## Mus musculus Rpl37 (Large ribosomal subunit protein eL37) [Q9D823]

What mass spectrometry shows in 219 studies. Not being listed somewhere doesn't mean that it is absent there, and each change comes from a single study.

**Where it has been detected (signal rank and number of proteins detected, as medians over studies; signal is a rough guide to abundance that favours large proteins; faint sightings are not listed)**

- spinal cord stem cell cultures [no. 320 of 4900 (1 study)]
- MH22a cells [no. 360 of 6300 (1 study)]
- hematopoietic progenitor cells [no. 400 of 6600 (1 study)]
- sublingual gland [no. 380 of 3900 (1 study)]
- embryonic cerebral cortex [no. 440 of 5300 (1 study)]
- small cell lung cancer cells [no. 460 of 5700 (1 study)]
- submandibular gland [no. 390 of 3900 (1 study)]
- T cells [no. 640 of 6100 (3 studies, 580 to 2100)]
- B cells [no. 540 of 3400 (1 study)]
- embryonic stem cells [no. 740 of 5900 (8 studies, middle half 260 to 2000)]
- induced regulatory T cells [no. 630 of 3800 (1 study)]
- spermatogonia [no. 760 of 4600 (1 study)]
- skin fibroblasts [no. 820 of 5400 (1 study)]
- lung neutrophils [no. 700 of 3800 (1 study)]
- reticulocytes [no. 510 of 1900 (1 study)]
- IMG microglial cells [no. 1000 of 7300 (1 study)]
- bone marrow neutrophils [no. 760 of 3400 (1 study)]
- intestinal crypts [no. 850 of 4100 (1 study)]
- bone marrow-derived dendritic cells [no. 680 of 2600 (1 study)]
- muscle stem cells [no. 1100 of 6900 (1 study)]
- bone marrow-derived dendritic cells (Mus musculus with Murine coronavirus) [no. 710 of 2600 (1 study)]
- fibroblasts [no. 1300 of 7900 (1 study)]
- BV-2 cells [no. 1200 of 7100 (2 studies, 860 to 1600)]
- blood basophils [no. 880 of 3700 (1 study)]
- primary myoblasts [no. 1000 of 5000 (2 studies, 990 to 1100)]
- flexor digitorum brevis muscle [no. 600 of 1700 (1 study)]
- gastric epithelial cells [no. 970 of 4400 (1 study)]
- CGR8 cells [no. 1200 of 6000 (1 study)]
- E0771 cells [no. 1200 of 6000 (1 study)]
- extensor digitorum longus muscle [no. 620 of 1600 (1 study)]
- morula [no. 960 of 3400 (2 studies, 880 to 1000)]
- CD8+ T cells [no. 1400 of 6800 (8 studies, middle half 840 to 2300)]
- NIH-3T3 cells [no. 1300 of 6200 (4 studies, 950 to 1700)]
- Th17 cells [no. 1300 of 6000 (1 study)]
- kidney medullary cells [no. 1100 of 4200 (1 study)]
- cultured hippocampal neurons [no. 1200 of 4400 (1 study)]
- AML12 cells [no. 1400 of 5800 (2 studies, 920 to 1800)]
- RAW264.7 cells [no. 1100 of 4000 (2 studies, 780 to 1500)]
- CD4+ T cells [no. 1600 of 7100 (5 studies, 550 to 2800)]
- B16-F10 cells [no. 1600 of 7400 (1 study)]
- embryonic fibroblasts [no. 1600 of 6500 (7 studies, 130 to 3500)]
- cardiomyocytes [no. 1500 of 5800 (2 studies, 1100 to 1900)]
- bone marrow-derived macrophages [no. 1600 of 6200 (3 studies, 810 to 3700)]
- skeletal muscle [no. 1100 of 2900 (4 studies, 330 to 2000)]
- lens [no. 1100 of 3100 (2 studies, 230 to 2000)]
- MutuDC cells [no. 1500 of 5200 (1 study)]
- left ventricle [no. 1500 of 4900 (3 studies, 1200 to 3600)]
- NSC-34 cells [no. 1700 of 6300 (1 study)]
- lymph node T cells [no. 1800 of 7000 (1 study)]
- cancer-associated fibroblasts [no. 1600 of 5500 (1 study)]
- primary neurons [no. 2100 of 9200 (1 study)]
- heart left ventricle [no. 1500 of 4600 (4 studies, 230 to 2000)]
- cortical astrocytes [no. 1900 of 6500 (1 study)]
- BMA3.1A7 cells [no. 1800 of 5500 (1 study)]
- pancreatic epithelial cells [no. 1800 of 5400 (1 study)]
- mIMCD-3 cells [no. 1800 of 5100 (2 studies, 360 to 3300)]
- Hoxb8-FL cells [no. 1300 of 2600 (1 study)]
- neural stem cells [no. 2100 of 6500 (2 studies, 1600 to 2500)]
- liver [no. 1900 of 5200 (33 studies, middle half 840 to 2600)]
- MII oocytes [no. 1700 of 4200 (2 studies, 1600 to 1800)]
- late 2-cell embryo [no. 1900 of 5200 (2 studies, 1900 to 2000)]
- muscle [no. 1600 of 3500 (2 studies)]
- right ventricle [no. 1900 of 5100 (1 study)]
- activated splenocytes [no. 1900 of 5000 (1 study)]
- bone marrow inflammatory monocytes [no. 2300 of 6700 (1 study)]
- Neuro-2a cells [no. 2300 of 6900 (3 studies, 1000 to 3000)]
- pancreas [no. 2400 of 7400 (2 studies, 400 to 4400)]
- left atrium [no. 2100 of 5500 (1 study)]
- spinal cord neural stem cells [no. 2100 of 5400 (1 study)]
- bone marrow [no. 2200 of 5700 (2 studies, 1600 to 2700)]
- N9 microglia [no. 2300 of 6300 (1 study)]
- right atrium [no. 2200 of 5500 (1 study)]
- cultured microglia [no. 2500 of 7000 (1 study)]
- quadriceps muscle [no. 2000 of 4200 (2 studies, 1700 to 2200)]
- J774A.1 cells [no. 2300 of 5900 (1 study)]
- cerebral cortex [no. 2500 of 6800 (3 studies, 1900 to 6000)]
- Th2 cells [no. 2600 of 7200 (1 study)]
- brown adipose tissue [no. 2500 of 6300 (2 studies, 2300 to 2700)]
- hippocampus [no. 2200 of 4900 (6 studies, 750 to 4000)]
- testis [no. 3000 of 9600 (2 studies, 1100 to 5000)]
- GT1-7 cells [no. 1900 of 3700 (1 study)]
- LLC cells [no. 2400 of 5500 (1 study)]
- naive CD4+ T cells [no. 2000 of 3800 (2 studies, 1100 to 2900)]
- forebrain [no. 2900 of 7600 (1 study)]
- Pfa1 embryonic fibroblasts [no. 1700 of 2800 (1 study)]
- microglia [no. 3000 of 8300 (2 studies, 1800 to 4300)]
- prefrontal cortex [no. 2700 of 6200 (3 studies, 950 to 3600)]
- pancreatic cancer cells [no. 2900 of 7100 (1 study)]
- brain [no. 2700 of 6000 (10 studies, middle half 1800 to 2900)]
- activated CD4+ T cells [no. 2300 of 4400 (1 study)]
- late 1-cell embryo [no. 2600 of 5200 (2 studies, 1800 to 3300)]
- distal colon [no. 2700 of 6000 (1 study)]
- small intestine epithelium [no. 2500 of 4900 (1 study)]
- hepatocytes [no. 2600 of 5400 (2 studies, 1800 to 3500)]
- B16 cells [no. 2700 of 5600 (1 study)]
- proximal colon [no. 2800 of 5900 (1 study)]
- hippocampal graft (Homo sapiens with Mus musculus) [no. 3200 of 7600 (1 study)]
- striatum [no. 3200 of 7800 (3 studies, 2600 to 4000)]
- subcutaneous adipose tissue [no. 3400 of 8700 (1 study)]
- pluripotent stem cells [no. 3200 of 7000 (1 study)]
- cortical GFP-negative cells [no. 2200 of 3200 (1 study)]
- lung tumor [no. 2900 of 5500 (1 study)]
- gastruloids [no. 2800 of 5000 (1 study)]
- visceral adipose tissue [no. 3700 of 8700 (1 study)]
- Y1 cells [no. 2300 of 3400 (1 study)]
- colon [no. 3100 of 6000 (2 studies, 1300 to 5000)]
- ileum [no. 3300 of 6100 (1 study)]
- thalamus [no. 4000 of 8800 (1 study)]
- anterior presomitic mesoderm [no. 3800 of 7800 (1 study)]
- hippocampal neurons [no. 3800 of 8000 (1 study)]
- embryo [no. 3300 of 5700 (1 study)]
- cytotoxic T cells [no. 3400 of 6000 (3 studies, 2000 to 4300)]
- posterior presomitic mesoderm [no. 3900 of 7800 (1 study)]
- somites [no. 3900 of 7800 (1 study)]
- cortical neurons [no. 4100 of 7700 (2 studies, 3700 to 4600)]
- preosteoclasts [no. 3600 of 5600 (1 study)]
- hypothalamus [no. 4000 of 6000 (1 study)]
- head [no. 4000 of 5800 (1 study)]
- immortalized bone marrow-derived macrophages [no. 4200 of 6300 (1 study)]
- colon epithelium (Mus musculus with Citrobacter rodentium) [no. 4300 of 6300 (1 study)]

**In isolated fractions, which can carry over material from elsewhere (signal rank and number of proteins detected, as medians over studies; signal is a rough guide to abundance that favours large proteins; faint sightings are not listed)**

- neocortex, 80S ribosomes [no. 120 of 2200 (1 study)]
- MC3T3-E1 cells, matrix vesicles [no. 110 of 1600 (1 study)]
- embryonic tissues, ribosomes [no. 78 of 570 (1 study)]
- forebrain, ribosome-enriched fraction [no. 83 of 400 (1 study)]
- heart left ventricle, soluble fraction [no. 260 of 3800 (1 study)]
- embryonic stem cells, ribosome-associated proteins [no. 130 of 730 (1 study)]
- embryonic stem cells, ribosome pellet [no. 170 of 730 (1 study)]
- GT1-7 cells, mitochondria [no. 520 of 3400 (1 study)]
- pluripotent stem cells, chromatin [no. 690 of 5600 (1 study)]
- heart, decellularized extracellular matrix [no. 480 of 2600 (1 study)]
- liver, mitochondria [no. 420 of 2000 (1 study)]
- GT1-7 cells, light organelle pellet [no. 600 of 3500 (1 study)]
- brain, extracellular vesicles [no. 640 of 3700 (1 study)]
- liver, post-nuclear supernatant [no. 840 of 3800 (1 study)]
- cancer-associated fibroblasts, culture medium [no. 890 of 3400 (1 study)]
- liver, nuclear extract [no. 1700 of 6500 (1 study)]
- cerebral cortex, cytosol [no. 2000 of 8200 (1 study)]

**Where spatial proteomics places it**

- nucleus (UniProt gives cytoplasm) [liver]
- 60s ribosomal subunit [E14TG2a cells]
- 60S ribosome [E14TG2a cells]

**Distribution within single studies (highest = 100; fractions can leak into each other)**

- liver 100, kidney 54, brain 20
- blastocyst 100, morula 49, 8-cell embryo 46, MII oocytes 28, down to late 2-cell embryo 20
- liver 100, kidney 50, brain 30
- fractions of neural stem cells: cytosol 100, whole 68, nucleus 42

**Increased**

- 8-cell embryo vs 4-cell embryo — mouse oocytes and preimplantation embryos — 2.2-fold (n=3)
- LPS + IL-4 stimulation vs naive — primary B cells from mouse lymph nodes, activated in culture — 4.7-fold (n=3)
- anti-CD40 (40 h) vs naive — B cells purified from lymph nodes of adult C57BL/6 mice — 2.2-fold (n=3)
- anti-CD40 + IL-4 (40 h) vs naive — B cells purified from lymph nodes of adult C57BL/6 mice — 4.3-fold (n=3)
- anti-IgM + anti-CD40 (40 h) vs naive — B cells purified from lymph nodes of adult C57BL/6 mice — 3.2-fold (n=3)
- anti-IgM + anti-CD40 + IL-4 (40 h) vs naive — B cells purified from lymph nodes of adult C57BL/6 mice — 2.8-fold (n=3)
- anti-IgM + IL-4 (40 h) vs naive — B cells purified from lymph nodes of adult C57BL/6 mice — 2.6-fold (n=3)
- DSS colitis day 38 vs healthy — decellularized extracellular matrix of colon from mice — 1.9-fold (n=5)
- DSS colitis day 80 vs healthy — decellularized extracellular matrix of colon from mice — 2.3-fold (n=5)
- 200 nM halofuginone (5 h) vs untreated, in eIF2α A/A cells — mouse embryonic fibroblasts with non-phosphorylatable eIF2α (S51A, A/A) — 1.9-fold (n=2)
- RAPIDASH eluate vs sucrose cushion pellet — ribosome-associated proteins enriched by RAPIDASH from mouse E14 embryonic stem cells vs ribosome-containing sucrose cushion pellet from mouse E14 embryonic stem cells — 1.6-fold (n=3)
- epiblast-like cells (48 h differentiation) vs naive embryonic stem cells, both wild type — epiblast-like cells differentiated for 48 h from mouse J1 embryonic stem cells vs naive mouse J1 embryonic stem cells cultured in 2i/LIF — 1.8-fold (n=3)
- heterozygous Chchd10 mutant knock-in vs wild type — heart tissue of mice — 2.2-fold (n=4)
- type 2 diabetes (DMSO vehicle) vs healthy control — hippocampus of adult mice — quantified only in diabetic DMSO (n=4)
- Apc/Smad4 intestinal cancer cachexia vs wild-type littermates, males — liver of C57BL/6N-background mice — 1.3-fold (n=2)
- SEKI melanoma xenograft cachexia vs tumour-free controls, males — liver of BALB/c nude mice — 1.3-fold (n=2)
- hepatocyte Tsc1 knockout with RagA GTP vs wild type — livers of adult female mice after 24 h fasting — 1.3-fold (n=4)
- hepatocyte-specific Atg7 knockout vs control — cytoplasmic fraction of livers from 3-month-old C57BL/6 mice — 1.7-fold
- bleomycin (21 days) vs PBS, in wild type — lung of adult C57BL/6J mice — 1.3-fold (n=3)
- 24 h activation with anti-CD3/CD28 vs resting, young mice — naive CD4+ T cells purified from spleens of mice — 2.6-fold (n=3)
- ERK inhibitor (24 h) vs DMSO — primary myoblasts isolated from mouse gastrocnemius muscle and expanded in culture — 1.8-fold (n=3)
- voluntary wheel running vs sedentary, female mice at ZT16 — quadriceps muscle of young mice — 1.5-fold (n=3)
- Pkp2 conditional knockout vs control — right ventricle of mice — 1.3-fold (n=5)

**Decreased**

- activated vs naive — primary B cells from mouse lymph nodes — quantified only in Naive (n=3)
- interferon gamma vs untreated — cultured Kras-driven mouse cancer cells (PMXS vector control line) — 1.6-fold (n=3)
- CYLD-deficient vs wild-type, day 3 of reprogramming — mouse embryonic fibroblasts and early iPSC colonies during reprogramming with Yamanaka factors — 1.8-fold (n=3)
- 48 h vs 0 h — mouse embryonic stem cell-derived gastruloids — 3.7-fold (n=3)
- K6W-Ub transgenic vs wild type, at postnatal day 1 — whole lenses of postnatal day 1 C57BL/6J mice — 1.4-fold (n=3)
- postnatal day 30 vs postnatal day 1, wild type — whole lenses of postnatal day 30 C57BL/6J mice vs whole lenses of postnatal day 1 C57BL/6J mice — 1.4-fold (n=3)
- day 21 vs day 7 of osteogenic differentiation — matrix vesicles isolated from extracellular matrix of MC3T3-E1 mouse osteoblast cultures — 7-fold (n=3)
- E17 vs E15.5 — polysome fraction from neocortex of CD-1 mice — 6.6-fold (n=3)

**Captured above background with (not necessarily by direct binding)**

- UV cross-linked vs non-cross-linked, wild type — RNA-bound peptides from brain cells of 12-week-old wild-type and R6/2 Huntington's disease model mice — quantified only in WT UV (n=5)
- MECP2 BioID pull-down vs luciferase BioID control — BioID streptavidin pull-downs from cultured mouse cortical neurons — 6.7-fold (n=3)
- BirA*-Roquin-1 pull-down vs BirA* alone — streptavidin pull-downs of BirA*-fusion proximity labeling in mouse embryonic fibroblasts (MEFs) — 6.9-fold (n=4)
- Mta2-GFP pull-down vs untagged control pull-down — anti-GFP pull-downs from nuclear extracts of mouse E14 embryonic stem cells — quantified only in Mta2 bait (n=3, technical repeats)
- ADNP-Avi-3xFLAG pull-down vs untagged control — streptavidin pull-downs from mouse embryonic stem cells — quantified only in ADNP bait (n=3)
- PROX1 pull-down vs IgG control — chromatin immunoprecipitates from formaldehyde-crosslinked liver of C57BL/6N mice — quantified only in PROX1 (n=4)
- GST-Zfp697 pull-down vs GST alone — GST pull-downs from nuclear extracts of livers of adult male C57BL/6N mice — quantified only in GST-Zfp697 (n=3)

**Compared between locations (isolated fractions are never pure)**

- RFP-positive vs reporter-negative cells — FACS-sorted cells from mouse embryonic stem cell-derived gastruloids — 1.8-fold higher (n=3)
- kidney vs brain — Mus musculus — 2.7-fold higher (n=2)
- kidney vs brain — Mus musculus — 1.7-fold higher (n=2)
- kidney vs liver, ZT4 — Mus musculus nuclear extract — 2.5-fold lower (n=3)
- kidney vs liver, ZT7 — Mus musculus nuclear extract — 3.1-fold lower (n=3)
- kidney vs liver, ZT10 — Mus musculus nuclear extract — 3-fold lower (n=3)
- left atrium vs left ventricle — heart tissue of mice — 2.6-fold lower (n=3)
- liver vs kidney — Mus musculus — 1.3-fold higher (n=4)
- liver vs brain — Mus musculus — 5.1-fold higher (n=2)
- liver vs brain — Mus musculus — 3.3-fold higher (n=2)
- lung vs liver, ZT7 — Mus musculus nuclear extract — 4.6-fold lower (n=3)
- lung vs liver, ZT10 — Mus musculus nuclear extract — 3.3-fold lower (n=3)
- nucleus vs cytosol — mouse neural stem cells — 2.4-fold lower (n=4)

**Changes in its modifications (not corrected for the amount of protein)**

- S96 phosphorylation (Q9D823): EPO vs untreated, wild-type JAK2 — mouse Ba/F3 pro-B cells expressing JAK2 — 2.2-fold higher (n=4)
- S96 phosphorylation (Q9D823): ruxolitinib and EPO vs EPO alone, wild-type JAK2 — mouse Ba/F3 pro-B cells expressing JAK2 — 2.5-fold lower (n=4)
- S96 phosphorylation (Q9D823): quizartinib (24 h) vs untreated — mouse Ba/F3 cells expressing FLT3-ITD with the insertion in the juxtamembrane domain — 2.9-fold higher (n=4)
- S96 phosphorylation (Q9D823): Dp1Tyb (three Dyrk1a copies) vs Dp1Tyb with Dyrk1a reduced to two copies — embryonic hearts of E13.5 mice — 1.3-fold lower (n=5)